# JEQ12_006039 (EF-hand domain-containing protein) in Ovis aries [A0A835ZR90]

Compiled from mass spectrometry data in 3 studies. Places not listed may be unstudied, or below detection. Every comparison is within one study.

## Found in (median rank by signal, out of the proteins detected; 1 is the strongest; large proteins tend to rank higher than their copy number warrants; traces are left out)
  sperm — #240 of 580 (1 study)
  liver — #1700 of 4800 (1 study)

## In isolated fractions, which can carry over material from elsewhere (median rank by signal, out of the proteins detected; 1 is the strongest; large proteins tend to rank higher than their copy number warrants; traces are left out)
  amniotic epithelial cells, culture medium — #410 of 2400 (1 study)
  amniotic epithelial cells, microvesicle-depleted culture medium — #510 of 2100 (1 study)